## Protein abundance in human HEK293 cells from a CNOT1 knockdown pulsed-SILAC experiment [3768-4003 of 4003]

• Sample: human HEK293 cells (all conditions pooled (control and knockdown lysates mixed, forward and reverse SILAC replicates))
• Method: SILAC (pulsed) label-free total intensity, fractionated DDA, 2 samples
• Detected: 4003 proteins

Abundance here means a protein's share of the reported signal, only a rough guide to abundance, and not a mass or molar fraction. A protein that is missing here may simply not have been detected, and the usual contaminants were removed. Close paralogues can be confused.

rank	symbol	name	abundance (ppm)	found in
3768	CDT1	DNA replication factor Cdt1	3.8	1/2
3769	BRCA1	Breast cancer type 1 susceptibility protein	3.8	2/2
3770	ZNF146	Zinc finger protein OZF	3.8	2/2
3771	CEP55	Centrosomal protein of 55 kDa	3.8	1/2
3772	YME1L1	ATP-dependent zinc metalloprotease YME1L1	3.8	2/2
3773	ANKRD54	Ankyrin repeat domain-containing protein 54	3.8	1/2
3774	ANTXR1	Anthrax toxin receptor 1	3.8	1/2
3775	AVL9	Late secretory pathway protein AVL9 homolog	3.8	2/2
3776	MRPS15	Small ribosomal subunit protein uS15m	3.8	2/2
3777	RAB12	Ras-related protein Rab-12	3.7	1/2
3778	NOP56	Nucleolar protein 56	3.7	2/2
3779	IREB2	Iron-responsive element-binding protein 2	3.7	1/2
3780	SLC25A4	ADP/ATP translocase 1	3.7	2/2
3781	HOXA5	Homeobox protein Hox-A5	3.7	2/2
3782	TAPT1	Transmembrane anterior posterior transformation protein 1 homolog	3.7	1/2
3783	PRKCI	Protein kinase C iota type	3.6	2/2
3784	PPP1R21	Protein phosphatase 1 regulatory subunit 21	3.6	2/2
3785	RBM26	RNA-binding protein 26	3.6	1/2
3786	BLOC1S4	Biogenesis of lysosome-related organelles complex 1 subunit 4	3.6	2/2
3787	GLB1	Beta-galactosidase	3.6	2/2
3788	MTMR2	Phosphatidylinositol-3,5-bisphosphate 3-phosphatase MTMR2	3.6	1/2
3789	THAP4	Peroxynitrite isomerase THAP4	3.6	2/2
3790	PML	Protein PML	3.5	2/2
3791	HMGCL/HMGCLL1	Hydroxymethylglutaryl-CoA lyase, mitochondrial	3.5	1/2
3792	PDCD2	Programmed cell death protein 2	3.5	1/2
3793	CPSF1	Cleavage and polyadenylation specificity factor subunit 1	3.5	2/2
3794	SCD	Stearoyl-CoA desaturase	3.5	1/2
3795	TJAP1	Tight junction-associated protein 1	3.5	1/2
3796	NOL10	Nucleolar protein 10	3.5	2/2
3797	TNFAIP8	Tumor necrosis factor alpha-induced protein 8	3.5	2/2
3798	TACC2	Transforming acidic coiled-coil-containing protein 2	3.5	2/2
3799	ATG5	Autophagy protein 5	3.4	2/2
3800	FOCAD	Focadhesin	3.4	1/2
3801	HARS2	Histidine--tRNA ligase, mitochondrial	3.4	2/2
3802	MED12	Mediator of RNA polymerase II transcription subunit 12	3.4	1/2
3803	SARAF	Store-operated calcium entry-associated regulatory factor	3.4	2/2
3804	CCDC138	Coiled-coil domain-containing protein 138	3.4	2/2
3805	SRA1	Steroid receptor RNA activator 1	3.4	1/2
3806	ZDHHC20	Palmitoyltransferase ZDHHC20	3.4	1/2
3807	JPT2	Jupiter microtubule associated homolog 2	3.4	1/2
3808	PCNT	Pericentrin	3.3	1/2
3809	CHD9	Chromodomain-helicase-DNA-binding protein 9	3.3	2/2
3810	ZNF143	Zinc finger protein 143	3.3	1/2
3811	SMARCD2	SWI/SNF-related matrix-associated actin-dependent regulator of chromatin subfamily D member 2	3.3	2/2
3812	CPAP	Centrosomal P4.1-associated protein	3.3	1/2
3813	DNAJC5	DnaJ homolog subfamily C member 5	3.3	1/2
3814	CYB5R1	NADH-cytochrome b5 reductase 1	3.3	2/2
3815	DPH3	Diphthamide biosynthesis protein 3	3.2	1/2
3816	CAPZB	F-actin-capping protein subunit beta	3.2	1/2
3817	CBX8	Chromobox protein homolog 8	3.2	2/2
3818	EN2	Homeobox protein engrailed-2	3.2	1/2
3819	HNRNPH1	Heterogeneous nuclear ribonucleoprotein H	3.2	1/2
3820	ANK2	Ankyrin-2	3.2	1/2
3821	ITGAV	Integrin alpha-V	3.1	2/2
3822	PIP4K2C	Phosphatidylinositol 5-phosphate 4-kinase type-2 gamma	3.1	1/2
3823	CCDC93	Coiled-coil domain-containing protein 93	3.1	2/2
3824	VPS13C	Intermembrane lipid transfer protein VPS13C	3.1	2/2
3825	OTULIN	Ubiquitin thioesterase otulin	3.1	1/2
3826	PRDM6	Putative histone-lysine N-methyltransferase PRDM6	3.1	1/2
3827	NSUN5P1/NSUN5P2/NSUN5	Putative NOL1/NOP2/Sun domain family member 5B	3.1	2/2
3828	OSBPL9	Oxysterol-binding protein-related protein 9	3.1	1/2
3829	SYNJ2	Synaptojanin-2	3	2/2
3830	C11orf54	Ester hydrolase C11orf54	3	2/2
3831	PHF2/PHF8	Lysine-specific demethylase PHF2	3	1/2
3832	KIF20B	Kinesin-like protein KIF20B	3	1/2
3833	WDR11	WD repeat-containing protein 11	3	1/2
3834	ZNF800	Zinc finger protein 800	3	1/2
3835	DDHD1	Phospholipase DDHD1	2.9	1/2
3836	GLDC	Glycine dehydrogenase (decarboxylating), mitochondrial	2.9	2/2
3837	NUP43	Nucleoporin Nup43	2.9	1/2
3838	MAPKAPK2	MAP kinase-activated protein kinase 2	2.8	1/2
3839	KIF3B	Kinesin-like protein KIF3B	2.8	2/2
3840	TSPO	Translocator protein	2.8	2/2
3841	MAPT	Microtubule-associated protein tau	2.8	1/2
3842	FAM83D	Protein FAM83D	2.8	2/2
3843	TIMM17B	Mitochondrial import inner membrane translocase subunit Tim17-B	2.8	2/2
3844	HDAC6	Protein deacetylase HDAC6	2.8	1/2
3845	MAP3K20	Mitogen-activated protein kinase kinase kinase 20	2.8	2/2
3846	PPFIA3	Liprin-alpha-3	2.7	1/2
3847	SAMD4A	Protein Smaug homolog 1	2.7	1/2
3848	LYSMD2	LysM and putative peptidoglycan-binding domain-containing protein 2	2.7	1/2
3849	AASS	Alpha-aminoadipic semialdehyde synthase, mitochondrial	2.7	2/2
3850	KLF16/KLF13	Krueppel-like factor 16	2.7	1/2
3851	STX6	Syntaxin-6	2.7	1/2
3852	MTRR	Methionine synthase reductase	2.7	1/2
3853	EIF5A	Eukaryotic translation initiation factor 5A-1	2.7	1/2
3854	DDX11/DDX12P	ATP-dependent DNA helicase DDX11	2.7	2/2
3855	RAB34	Ras-related protein Rab-34	2.7	1/2
3856	NUDT1	Oxidized purine nucleoside triphosphate hydrolase	2.6	2/2
3857	CACHD1	VWFA and cache domain-containing protein 1	2.6	2/2
3858	UBN1	Ubinuclein-1	2.6	1/2
3859	ANK3	Ankyrin-3	2.6	1/2
3860	NEK4	Serine/threonine-protein kinase Nek4	2.6	2/2
3861	ADPGK	ADP-dependent glucokinase	2.6	1/2
3862	GSTCD	Glutathione S-transferase C-terminal domain-containing protein	2.6	1/2
3863	ATP6V0A1	V-type proton ATPase 116 kDa subunit a 1	2.5	2/2
3864	VRK2	Serine/threonine-protein kinase VRK2	2.5	1/2
3865	SMG6	Telomerase-binding protein EST1A	2.5	1/2
3866	LRIG1	Leucine-rich repeats and immunoglobulin-like domains protein 1	2.5	1/2
3867	TRAF2	TNF receptor-associated factor 2	2.5	1/2
3868	ACACA/ACACB	Acetyl-CoA carboxylase 1	2.5	1/2
3869	NDEL1	Nuclear distribution protein nudE-like 1	2.5	1/2
3870	INTS13	Integrator complex subunit 13	2.5	2/2
3871	DENND10/DENND10P1	DENN domain-containing protein 10	2.4	1/2
3872	EXO1	Exonuclease 1	2.4	2/2
3873	GLRX2	Glutaredoxin-2, mitochondrial	2.4	2/2
3874	CCDC66	Coiled-coil domain-containing protein 66	2.4	1/2
3875	POGLUT1	Protein O-glucosyltransferase 1	2.4	2/2
3876	CFAP410	Cilia- and flagella-associated protein 410	2.4	1/2
3877	SUFU	Suppressor of fused homolog	2.4	1/2
3878	AATF	Protein AATF	2.4	1/2
3879	RPS6KA3	Ribosomal protein S6 kinase alpha-3	2.3	2/2
3880	MIOS	GATOR2 complex protein MIOS	2.3	2/2
3881	TMED2	Transmembrane emp24 domain-containing protein 2	2.3	1/2
3882	MAP3K3	Mitogen-activated protein kinase kinase kinase 3	2.3	2/2
3883	DHX8	ATP-dependent RNA helicase DHX8	2.3	1/2
3884	PAX6	Paired box protein Pax-6	2.3	1/2
3885	ABCC4	ATP-binding cassette sub-family C member 4	2.3	2/2
3886	HERPUD1	Homocysteine-responsive endoplasmic reticulum-resident ubiquitin-like domain member 1 protein	2.3	1/2
3887	HJURP	Holliday junction recognition protein	2.2	2/2
3888	CDK5RAP3	CDK5 regulatory subunit-associated protein 3	2.2	1/2
3889	ASAP1	Arf-GAP with SH3 domain, ANK repeat and PH domain-containing protein 1	2.2	2/2
3890	STMN3	Stathmin-3	2.2	1/2
3891	PMS1	PMS1 protein homolog 1	2.2	1/2
3892	NUP188	Nucleoporin NUP188	2.2	1/2
3893	GLI2	Zinc finger protein GLI2	2.2	2/2
3894	FYTTD1	UAP56-interacting factor	2.2	2/2
3895	ALDH3A2	Aldehyde dehydrogenase family 3 member A2	2.2	1/2
3896	FAM117B	Protein FAM117B	2.2	2/2
3897	RABGEF1	Rab5 GDP/GTP exchange factor	2.2	1/2
3898	ZSCAN21	Zinc finger and SCAN domain-containing protein 21	2.2	1/2
3899	COMTD1	Catechol O-methyltransferase domain-containing protein 1	2.2	1/2
3900	ARPC2	Actin-related protein 2/3 complex subunit 2	2.2	2/2
3901	TENM3	Teneurin-3	2.2	2/2
3902	ALX1	ALX homeobox protein 1	2.1	2/2
3903	GCC1	GRIP and coiled-coil domain-containing protein 1	2.1	2/2
3904	PEX13	Peroxisomal membrane protein PEX13	2.1	1/2
3905	TMEM131	Transmembrane protein 131	2.1	1/2
3906	ERCC5	DNA excision repair protein ERCC-5	2.1	2/2
3907	CHMP7	Charged multivesicular body protein 7	2.1	2/2
3908	GAPDHS	Glyceraldehyde-3-phosphate dehydrogenase, testis-specific	2.1	1/2
3909	AGRN	Agrin	2.1	1/2
3910	ZNF512B	Zinc finger protein 512B	2.1	1/2
3911	IER5	Immediate early response gene 5 protein	2	2/2
3912	H2AC6/H2AC12/H2AC11/…	Histone H2A type 1-C	2	1/2
3913	ISCA2	Iron-sulfur cluster assembly 2 homolog, mitochondrial	2	1/2
3914	MYO9B	Unconventional myosin-IXb	2	2/2
3915	SDR39U1	Epimerase family protein SDR39U1	2	1/2
3916	SCARF2	Scavenger receptor class F member 2	2	2/2
3917	EPB41L5	Band 4.1-like protein 5	1.9	1/2
3918	ZNF644	Zinc finger protein 644	1.9	2/2
3919	CIT	Citron Rho-interacting kinase	1.9	1/2
3920	QSER1	Glutamine and serine-rich protein 1	1.9	2/2
3921	RRP36	Ribosomal RNA processing protein 36 homolog	1.9	1/2
3922	POLG2	DNA polymerase subunit gamma-2	1.9	1/2
3923	MAP4K4	Mitogen-activated protein kinase kinase kinase kinase 4	1.9	1/2
3924	BDP1	Transcription factor TFIIIB component B'' homolog	1.9	2/2
3925	TM9SF3	Transmembrane 9 superfamily member 3	1.8	2/2
3926	TTN	Titin	1.8	1/2
3927	LIN37	Protein lin-37 homolog	1.8	1/2
3928	PEAK1	Inactive tyrosine-protein kinase PEAK1	1.8	1/2
3929	KANSL2	KAT8 regulatory NSL complex subunit 2	1.8	1/2
3930	KAT6A	Histone acetyltransferase KAT6A	1.8	1/2
3931	KPNA6	Importin subunit alpha-7	1.7	1/2
3932	NOL11	Nucleolar protein 11	1.7	1/2
3933	PMAIP1	Phorbol-12-myristate-13-acetate-induced protein 1	1.7	1/2
3934	SEL1L	Protein sel-1 homolog 1	1.7	1/2
3935	PHACTR2	Phosphatase and actin regulator 2	1.7	1/2
3936	CHLSN	Cholesin	1.7	1/2
3937	RER1	Protein RER1	1.6	2/2
3938	ACSL4	Long-chain-fatty-acid--CoA ligase 4	1.6	1/2
3939	KIF14	Kinesin-like protein KIF14	1.6	1/2
3940	PHF21A	PHD finger protein 21A	1.6	2/2
3941	ZHX3	Zinc fingers and homeoboxes protein 3	1.6	1/2
3942	SPRTN	DNA-dependent metalloprotease SPRTN	1.6	1/2
3943	DTNBP1	Dysbindin	1.6	2/2
3944	ZNF70	Zinc finger protein 70	1.5	1/2
3945	EZH2	Histone-lysine N-methyltransferase EZH2	1.5	1/2
3946	MAP3K21	Mitogen-activated protein kinase kinase kinase 21	1.5	1/2
3947	ZNF358	Zinc finger protein 358	1.5	1/2
3948	PITPNB	Phosphatidylinositol transfer protein beta isoform	1.4	1/2
3949	PAWR	PRKC apoptosis WT1 regulator protein	1.4	1/2
3950	PPP1R12B	Protein phosphatase 1 regulatory subunit 12B	1.4	2/2
3951	RBM19	Probable RNA-binding protein 19	1.4	1/2
3952	FAM76B	Protein FAM76B	1.4	2/2
3953	HDHD5	Haloacid dehalogenase-like hydrolase domain-containing 5	1.4	1/2
3954	DUSP9	Dual specificity protein phosphatase 9	1.3	1/2
3955	ERAL1	GTPase Era, mitochondrial	1.3	1/2
3956	SH3BP5	SH3 domain-binding protein 5	1.3	1/2
3957	ZNF331	Zinc finger protein 331	1.3	1/2
3958	MED12L	Mediator of RNA polymerase II transcription subunit 12-like protein	1.3	1/2
3959	COPG2	Coatomer subunit gamma-2	1.3	2/2
3960	APBA2	Amyloid-beta A4 precursor protein-binding family A member 2	1.3	1/2
3961	TBC1D5	TBC1 domain family member 5	1.3	1/2
3962	SH3KBP1	SH3 domain-containing kinase-binding protein 1	1.2	1/2
3963	VHL	von Hippel-Lindau disease tumor suppressor	1.2	2/2
3964	ZNF346	Zinc finger protein 346	1.2	1/2
3965	SDCBP	Syntenin-1	1.2	1/2
3966	KDM4A	Lysine-specific demethylase 4A	1.2	1/2
3967	JUN	Transcription factor Jun	1.2	2/2
3968	EXD2	Exonuclease 3'-5' domain-containing protein 2	1.2	1/2
3969	ABHD12	Lysophosphatidylserine lipase ABHD12	1.1	2/2
3970	CLASP1	CLIP-associating protein 1	1.1	1/2
3971	FNTA	Protein farnesyltransferase/geranylgeranyltransferase type-1 subunit alpha	1.1	1/2
3972	DBR1	Lariat debranching enzyme	1.1	1/2
3973	SAPCD2	Suppressor APC domain-containing protein 2	1.1	1/2
3974	AP1S2	AP-1 complex subunit sigma-2	1.1	1/2
3975	SVIL	Supervillin	1.1	1/2
3976	HSPA6	Heat shock 70 kDa protein 6	1.1	1/2
3977	AUTS2	Autism susceptibility gene 2 protein	1.1	1/2
3978	NFS1	Cysteine desulfurase	1.1	1/2
3979	WDR7	WD repeat-containing protein 7	1	2/2
3980	PACRGL	PACRG-like protein	1	1/2
3981	MAEA	E3 ubiquitin-protein transferase MAEA	0.96	1/2
3982	MVK	Mevalonate kinase	0.94	1/2
3983	ABL1	Tyrosine-protein kinase ABL1	0.92	1/2
3984	RABGGTA	Geranylgeranyl transferase type-2 subunit alpha	0.91	1/2
3985	EMSY	BRCA2-interacting transcriptional repressor EMSY	0.89	1/2
3986	BECN1	Beclin-1	0.89	1/2
3987	CXorf38	Uncharacterized protein CXorf38	0.87	1/2
3988	SH3RF3	E3 ubiquitin-protein ligase SH3RF3	0.77	1/2
3989	ABCD3	ATP-binding cassette sub-family D member 3	0.75	1/2
3990	WDR46	WD repeat-containing protein 46	0.73	1/2
3991	RCN2	Reticulocalbin-2	0.69	1/2
3992	AKAP11	A-kinase anchor protein 11	0.6	1/2
3993	FCHO2	F-BAR domain only protein 2	0.57	2/2
3994	G3BP2	Ras GTPase-activating protein-binding protein 2	0.56	1/2
3995	TRPS1	Zinc finger transcription factor Trps1	0.56	1/2
3996	STRN3	Striatin-3	0.56	1/2
3997	GMPPA	Mannose-1-phosphate guanylyltransferase regulatory subunit alpha	0.46	1/2
3998	UBE2H	Ubiquitin-conjugating enzyme E2 H	0.44	1/2
3999	PIGS	GPI-anchor transamidase component PIGS	0.43	1/2
4000	GMPPB	Mannose-1-phosphate guanylyltransferase catalytic subunit beta	0.42	1/2
4001	TAOK3	Serine/threonine-protein kinase TAO3	0.3	1/2
4002	NEDD8	Ubiquitin-like protein NEDD8	0.21	1/2
4003	PQBP1	Polyglutamine-binding protein 1	0.12	1/2